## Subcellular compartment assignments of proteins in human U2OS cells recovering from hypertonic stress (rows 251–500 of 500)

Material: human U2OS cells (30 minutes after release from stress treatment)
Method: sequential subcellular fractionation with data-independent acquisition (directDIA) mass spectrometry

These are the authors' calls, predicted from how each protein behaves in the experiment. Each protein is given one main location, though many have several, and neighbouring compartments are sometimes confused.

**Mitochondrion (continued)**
NADH dehydrogenase [ubiquinone] flavoprotein 2, mitochondrial (NDUFV2) [P19404]; NAD(P) transhydrogenase, mitochondrial (NNT) [Q13423]; Ornithine aminotransferase, mitochondrial (OAT) [P04181]; 2-oxoglutarate dehydrogenase complex component E1 (OGDH) [Q02218]; Succinyl-CoA:3-ketoacid coenzyme A transferase 1, mitochondrial (OXCT1) [P55809]; Phosphoenolpyruvate carboxykinase [GTP], mitochondrial (PCK2) [Q16822]; Pyruvate dehydrogenase protein X component, mitochondrial (PDHX) [O00330]; [Pyruvate dehydrogenase [acetyl-transferring]]-phosphatase 1, mitochondrial (PDP1) [Q9P0J1]; Presequence protease, mitochondrial (PITRM1) [Q5JRX3]; Mitochondrial-processing peptidase subunit alpha (PMPCA) [Q10713]; Mitochondrial-processing peptidase subunit beta (PMPCB) [O75439]; DNA-directed RNA polymerase, mitochondrial (POLRMT) [O00411]; Pyrroline-5-carboxylate reductase 1, mitochondrial (PYCR1) [P32322]; Probable arginine--tRNA ligase, mitochondrial (RARS2) [Q5T160]; Succinate dehydrogenase [ubiquinone] flavoprotein subunit, mitochondrial (SDHA) [P31040]; Tricarboxylate transport protein, mitochondrial (SLC25A1) [P53007]; Mitochondrial adenyl nucleotide antiporter SLC25A24 (SLC25A24) [Q6NUK1]; Sulfide:quinone oxidoreductase, mitochondrial (SQOR) [Q9Y6N5]; Succinate--CoA ligase [ADP/GDP-forming] subunit alpha, mitochondrial (SUCLG1) [P53597]; Mitochondrial import inner membrane translocase subunit Tim10 (TIMM10) [P62072]; Mitochondrial import inner membrane translocase subunit Tim13 (TIMM13) [Q9Y5L4]; Mitochondrial import inner membrane translocase subunit Tim17-B (TIMM17B) [O60830]; Mitochondrial import inner membrane translocase subunit TIM44 (TIMM44) [O43615]; Mitochondrial import inner membrane translocase subunit TIM50 (TIMM50) [Q3ZCQ8]; Mitochondrial import inner membrane translocase subunit Tim8 B (TIMM8B) [Q9Y5J9]; Mitochondrial import inner membrane translocase subunit Tim9 (TIMM9) [Q9Y5J7]; Mitochondrial import receptor subunit TOM40 homolog (TOMM40) [O96008]; Mitochondrial import receptor subunit TOM70 (TOMM70) [O94826]; Elongation factor Ts, mitochondrial (TSFM) [P43897].
Elongation factor Tu, mitochondrial (TUFM) [P49411]; Cytochrome b-c1 complex subunit 1, mitochondrial (UQCRC1) [P31930]; Cytochrome b-c1 complex subunit 2, mitochondrial (UQCRC2) [P22695]; Cytochrome b-c1 complex subunit Rieske, mitochondrial (UQCRFS1) [P47985].

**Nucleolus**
Nucleolar RNA helicase 2 (DDX21) [Q9NR30]; ATP-dependent RNA helicase DDX50 (DDX50) [Q9BQ39]; Cell growth-regulating nucleolar protein (LYAR) [Q9NX58]; RNA cytidine acetyltransferase (NAT10) [Q9H0A0]; Nucleolar complex protein 2 homolog (NOC2L) [Q9Y3T9]; Nucleolar protein 11 (NOL11) [Q9H8H0]; Nucleolar protein 56 (NOP56) [O00567]; Nuclear valosin-containing protein-like (NVL) [O15381]; DNA-directed RNA polymerase I subunit RPA2 (POLR1B) [Q9H9Y6]; Paraspeckle component 1 (PSPC1) [Q8WXF1]; U3 small nucleolar RNA-interacting protein 2 (RRP9) [O43818]; Paired amphipathic helix protein Sin3a (SIN3A) [Q96ST3]; DNA topoisomerase 1 (TOP1) [P11387]; U3 small nucleolar RNA-associated protein 14 homolog A (UTP14A) [Q9BVJ6].

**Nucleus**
Bromodomain-containing protein 3 (BRD3) [Q15059]; TATA-binding protein-associated factor 172 (BTAF1) [O14981]; CDKN2A-interacting protein (CDKN2AIP) [Q9NXV6]; Chromatin assembly factor 1 subunit A (CHAF1A) [Q13111]; ATP-dependent RNA helicase DDX24 (DDX24) [Q9GZR7]; Deoxynucleotidyltransferase terminal-interacting protein 2 (DNTTIP2) [Q5QJE6]; Forkhead box protein K1 (FOXK1) [P85037]; Transcriptional repressor p66-alpha (GATAD2A) [Q86YP4]; Transcriptional repressor p66-beta (GATAD2B) [Q8WXI9]; General transcription factor IIF subunit 1 (GTF2F1) [P35269]; General transcription factor IIF subunit 2 (GTF2F2) [P13984]; Histone H1.0 (H1-0) [P07305]; Histone H1.10 (H1-10) [Q92522]; Histone H1.5 (H1-5) [P16401]; Histone H4 (H4C1) [P62805]; Heterochromatin protein 1-binding protein 3 (HP1BP3) [Q5SSJ5]; U3 small nucleolar ribonucleoprotein protein IMP3 (IMP3) [Q9NV31]; Lysine-specific histone demethylase 1A (KDM1A) [O60341]; Lysine-specific demethylase 3B (KDM3B) [Q7LBC6]; Kinesin-like protein KIF22 (KIF22) [Q14807]; Chromosome-associated kinesin KIF4A (KIF4A) [O95239]; Inner nuclear membrane protein Man1 (LEMD3) [Q9Y2U8]; Prelamin-A/C (LMNA) [P02545]; Lamin-B1 (LMNB1) [P20700].
Lamin-B2 (LMNB2) [Q03252]; DNA mismatch repair protein Msh3 (MSH3) [P20585]; Metastasis-associated protein MTA2 (MTA2) [O94776]; Nibrin (NBN) [O60934]; Condensin-2 complex subunit D3 (NCAPD3) [P42695]; H/ACA ribonucleoprotein complex subunit 3 (NOP10) [Q9NPE3]; Nuclear pore complex protein Nup155 (NUP155) [O75694]; Nuclear pore complex protein Nup93 (NUP93) [Q8N1F7]; Origin recognition complex subunit 2 (ORC2) [Q13416]; Sister chromatid cohesion protein PDS5 homolog A (PDS5A) [Q29RF7]; Sister chromatid cohesion protein PDS5 homolog B (PDS5B) [Q9NTI5]; DNA-directed RNA polymerase II subunit RPB1 (POLR2A) [P24928]; PC4 and SFRS1-interacting protein (PSIP1) [O75475]; Double-strand-break repair protein rad21 homolog (RAD21) [O60216]; Replication factor C subunit 2 (RFC2) [P35250]; Replication factor C subunit 3 (RFC3) [P40938]; Replication factor C subunit 4 (RFC4) [P35249]; Replication factor C subunit 5 (RFC5) [P40937]; SWI/SNF-related matrix-associated actin-dependent regulator of chromatin subfamily A member 5 (SMARCA5) [O60264]; SWI/SNF complex subunit SMARCC1 (SMARCC1) [Q92922]; NHP2-like protein 1 (SNU13) [P55769]; SNW domain-containing protein 1 (SNW1) [Q13573]; Transcription elongation factor A protein 1 (TCEA1) [P23193]; Telomeric repeat-binding factor 2 (TERF2) [Q15554].
THO complex subunit 1 (THOC1) [Q96FV9]; THO complex subunit 2 (THOC2) [Q8NI27]; DNA topoisomerase 2-alpha (TOP2A) [P11388]; DNA repair protein XRCC1 (XRCC1) [P18887]; Transcriptional repressor protein YY1 (YY1) [P25490].

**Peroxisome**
3-ketoacyl-CoA thiolase, peroxisomal (ACAA1) [P09110]; Acyl-coenzyme A thioesterase 8 (ACOT8) [O14734]; Peroxisomal acyl-coenzyme A oxidase 1 (ACOX1) [Q15067]; Peroxisomal acyl-coenzyme A oxidase 3 (ACOX3) [O15254]; Alkyldihydroxyacetonephosphate synthase, peroxisomal (AGPS) [O00116]; Peroxisomal 2,4-dienoyl-CoA reductase [(3E)-enoyl-CoA-producing] (DECR2) [Q9NUI1]; Peroxisomal bifunctional enzyme (EHHADH) [Q08426]; Fatty acyl-CoA reductase 1 (FAR1) [Q8WVX9]; Peroxisomal multifunctional enzyme type 2 (HSD17B4) [P51659]; Lon protease homolog 2, peroxisomal (LONP2) [Q86WA8]; Peroxisomal membrane protein 11B (PEX11B) [O96011]; Peroxisomal membrane protein PEX14 (PEX14) [O75381]; Peroxisomal membrane protein 2 (PXMP2) [Q9NR77]; Peroxisomal membrane protein PMP34 (SLC25A17) [O43808].

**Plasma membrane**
Disintegrin and metalloproteinase domain-containing protein 17 (ADAM17) [P78536]; Sodium/potassium-transporting ATPase subunit alpha-1 (ATP1A1) [P05023]; Sodium/potassium-transporting ATPase subunit beta-1 (ATP1B1) [P05026]; Plasma membrane calcium-transporting ATPase 1 (ATP2B1) [P20020]; Basal cell adhesion molecule (BCAM) [P50895]; CD151 antigen (CD151) [P48509]; Cadherin-2 (CDH2) [P19022]; 2',3'-cyclic-nucleotide 3'-phosphodiesterase (CNP) [P09543]; Carboxypeptidase D (CPD) [O75976]; Catenin beta-1 (CTNNB1) [P35222]; Flotillin-1 (FLOT1) [O75955]; Flotillin-2 (FLOT2) [Q14254]; Guanine nucleotide-binding protein G(i) subunit alpha-3 (GNAI3) [P08754]; G protein-regulated inducer of neurite outgrowth 1 (GPRIN1) [Q7Z2K8]; Integrin alpha-2 (ITGA2) [P17301]; Integrin alpha-5 (ITGA5) [P08648]; Integrin alpha-6 (ITGA6) [P23229]; Integrin beta-1 (ITGB1) [P05556].
Integrin beta-5 (ITGB5) [P18084]; Neural cell adhesion molecule L1 (L1CAM) [P32004]; Leucyl-cystinyl aminopeptidase (LNPEP) [Q9UIQ6]; C-type mannose receptor 2 (MRC2) [Q9UBG0]; Myeloid-associated differentiation marker (MYADM) [Q96S97]; Nectin-2 (NECTIN2) [Q92692]; Neuronal growth regulator 1 (NEGR1) [Q7Z3B1]; Plakophilin-4 (PKP4) [Q99569]; Proteolipid protein 2 (PLP2) [Q04941]; Plexin-A1 (PLXNA1) [Q9UIW2]; Plexin-B2 (PLXNB2) [O15031]; Receptor-type tyrosine-protein phosphatase kappa (PTPRK) [Q15262]; Ras-related protein Ral-B (RALB) [P11234]; Rho-related GTP-binding protein RhoG (RHOG) [P84095]; Solute carrier family 2, facilitated glucose transporter member 1 (SLC2A1) [P11166]; High affinity cationic amino acid transporter 1 (SLC7A1) [P30825]; Large neutral amino acids transporter small subunit 1 (SLC7A5) [Q01650]; Synaptosomal-associated protein 23 (SNAP23) [O00161].
Stomatin (STOM) [P27105]; Syntaxin-4 (STX4) [Q12846]; Synaptogyrin-2 (SYNGR2) [O43760]: annotated in UniProt as cytoplasmic vesicle membrane and cytoplasmic vesicle; Utrophin (UTRN) [P46939].

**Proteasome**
Proteasome subunit alpha type-1 (PSMA1) [P25786]; Proteasome subunit alpha type-2 (PSMA2) [P25787]; Proteasome subunit alpha type-4 (PSMA4) [P25789]; Proteasome subunit alpha type-5 (PSMA5) [P28066]; Proteasome subunit alpha type-6 (PSMA6) [P60900]; Proteasome subunit alpha type-7 (PSMA7) [O14818]; Proteasome subunit beta type-1 (PSMB1) [P20618]; Proteasome subunit beta type-2 (PSMB2) [P49721]; Proteasome subunit beta type-3 (PSMB3) [P49720]; Proteasome subunit beta type-4 (PSMB4) [P28070]; Proteasome subunit beta type-6 (PSMB6) [P28072]; Proteasome subunit beta type-7 (PSMB7) [Q99436]; Proteasome subunit beta type-8 (PSMB8) [P28062]; 26S proteasome regulatory subunit 4 (PSMC1) [P62191]; 26S proteasome regulatory subunit 7 (PSMC2) [P35998]; 26S proteasome regulatory subunit 6B (PSMC4) [P43686]; 26S proteasome non-ATPase regulatory subunit 1 (PSMD1) [Q99460]; 26S proteasome non-ATPase regulatory subunit 10 (PSMD10) [O75832]; 26S proteasome non-ATPase regulatory subunit 11 (PSMD11) [O00231]; 26S proteasome non-ATPase regulatory subunit 12 (PSMD12) [O00232]; 26S proteasome non-ATPase regulatory subunit 13 (PSMD13) [Q9UNM6]; 26S proteasome non-ATPase regulatory subunit 14 (PSMD14) [O00487]; 26S proteasome non-ATPase regulatory subunit 2 (PSMD2) [Q13200].
26S proteasome non-ATPase regulatory subunit 3 (PSMD3) [O43242]; 26S proteasome non-ATPase regulatory subunit 4 (PSMD4) [P55036]; 26S proteasome non-ATPase regulatory subunit 6 (PSMD6) [Q15008]; 26S proteasome non-ATPase regulatory subunit 7 (PSMD7) [P51665]; 26S proteasome non-ATPase regulatory subunit 8 (PSMD8) [P48556]; Proteasome activator complex subunit 1 (PSME1) [Q06323]; Proteasome activator complex subunit 2 (PSME2) [Q9UL46]; Proteasome activator complex subunit 3 (PSME3) [P61289].

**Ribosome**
Large ribosomal subunit protein uL16 (RPL10) [P27635]; Large ribosomal subunit protein uL1 (RPL10A) [P62906]; Large ribosomal subunit protein uL11 (RPL12) [P30050]; Large ribosomal subunit protein eL13 (RPL13) [P26373]; Large ribosomal subunit protein uL13 (RPL13A) [P40429]; Large ribosomal subunit protein eL14 (RPL14) [P50914]; Large ribosomal subunit protein eL15 (RPL15) [P61313]; Large ribosomal subunit protein eL18 (RPL18) [Q07020]; Large ribosomal subunit protein eL20 (RPL18A) [Q02543]; Large ribosomal subunit protein eL19 (RPL19) [P84098]; Large ribosomal subunit protein eL21 (RPL21) [P46778]; Large ribosomal subunit protein uL14 (RPL23) [P62829]; Large ribosomal subunit protein uL23 (RPL23A) [P62750]; Large ribosomal subunit protein eL24 (RPL24) [P83731]; Large ribosomal subunit protein eL27 (RPL27) [P61353]; Large ribosomal subunit protein uL15 (RPL27A) [P46776]; Large ribosomal subunit protein eL28 (RPL28) [P46779]; Large ribosomal subunit protein eL29 (RPL29) [P47914]; Large ribosomal subunit protein uL3 (RPL3) [P39023]; Large ribosomal subunit protein eL30 (RPL30) [P62888]; Large ribosomal subunit protein eL31 (RPL31) [P62899]; Large ribosomal subunit protein eL32 (RPL32) [P62910]; Large ribosomal subunit protein eL34 (RPL34) [P49207].
Large ribosomal subunit protein uL29 (RPL35) [P42766]; Large ribosomal subunit protein eL33 (RPL35A) [P18077]; Large ribosomal subunit protein eL36 (RPL36) [Q9Y3U8]; Large ribosomal subunit protein eL43 (RPL37A) [P61513]; Large ribosomal subunit protein eL38 (RPL38) [P63173]; Large ribosomal subunit protein uL4 (RPL4) [P36578]; Large ribosomal subunit protein uL18 (RPL5) [P46777]; Large ribosomal subunit protein eL6 (RPL6) [Q02878]; Large ribosomal subunit protein uL30 (RPL7) [P18124]; Large ribosomal subunit protein eL8 (RPL7A) [P62424]; Large ribosomal subunit protein uL2 (RPL8) [P62917]; Large ribosomal subunit protein uL6 (RPL9) [P32969]; Large ribosomal subunit protein uL10 (RPLP0) [P05388]; Large ribosomal subunit protein P1 (RPLP1) [P05386]; Large ribosomal subunit protein P2 (RPLP2) [P05387]; Small ribosomal subunit protein uS17 (RPS11) [P62280]; Small ribosomal subunit protein eS12 (RPS12) [P25398]; Small ribosomal subunit protein uS15 (RPS13) [P62277]; Small ribosomal subunit protein uS11 (RPS14) [P62263]; Small ribosomal subunit protein uS19 (RPS15) [P62841]; Small ribosomal subunit protein uS8 (RPS15A) [P62244]; Small ribosomal subunit protein uS9 (RPS16) [P62249]; Small ribosomal subunit protein uS13 (RPS18) [P62269].
Small ribosomal subunit protein eS19 (RPS19) [P39019]; Small ribosomal subunit protein uS5 (RPS2) [P15880]; Small ribosomal subunit protein uS10 (RPS20) [P60866]; Small ribosomal subunit protein eS21 (RPS21) [P63220]; Small ribosomal subunit protein uS12 (RPS23) [P62266]; Small ribosomal subunit protein eS25 (RPS25) [P62851]; Small ribosomal subunit protein eS26 (RPS26) [P62854]; Small ribosomal subunit protein eS27 (RPS27) [P42677]; Small ribosomal subunit protein eS28 (RPS28) [P62857]; Small ribosomal subunit protein uS14 (RPS29) [P62273]; Small ribosomal subunit protein uS3 (RPS3) [P23396]; Small ribosomal subunit protein eS1 (RPS3A) [P61247]; Small ribosomal subunit protein eS4, X isoform (RPS4X) [P62701]; Small ribosomal subunit protein uS7 (RPS5) [P46782]; Small ribosomal subunit protein eS6 (RPS6) [P62753]; Small ribosomal subunit protein eS7 (RPS7) [P62081]; Small ribosomal subunit protein eS8 (RPS8) [P62241]; Small ribosomal subunit protein uS4 (RPS9) [P46781]; Small ribosomal subunit protein uS2 (RPSA) [P08865].